== Effect of 120 s TCR stimulation on proteins co-purifying with tagged LAT in mouse CD4+ T cells ==

Primary mouse CD4+ T cells with a Twin-Strep-tag knocked into the Lat gene were expanded long term. They were then left resting or stimulated for 2 minutes by cross-linking anti-CD3 and anti-CD4 antibodies, and LAT complexes were purified on Strep-Tactin beads. Most LAT partners bind transiently, peaking within the first minute of receptor engagement.

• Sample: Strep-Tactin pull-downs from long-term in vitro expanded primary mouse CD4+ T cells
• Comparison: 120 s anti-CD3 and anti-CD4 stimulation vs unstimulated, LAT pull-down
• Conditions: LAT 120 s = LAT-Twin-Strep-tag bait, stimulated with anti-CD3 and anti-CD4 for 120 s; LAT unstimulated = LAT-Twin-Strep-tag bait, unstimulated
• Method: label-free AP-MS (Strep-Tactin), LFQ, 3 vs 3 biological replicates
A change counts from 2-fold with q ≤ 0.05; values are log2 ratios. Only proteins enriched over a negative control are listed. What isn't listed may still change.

Of 699 proteins tested, 1 was higher and none lower in “LAT 120 s” than in “LAT unstimulated”.

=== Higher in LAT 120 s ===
Grap (GRB2-related adapter protein) [Q9CX99]: +4.0, 3/3 agree, q=0.04.

At two minutes the GRB2-family adaptor GRAP stands clearly above the resting level; the study reports that most of the LAT signalosome has disassembled by this time. Values are raw prey signal, not corrected for the amount of LAT recovered.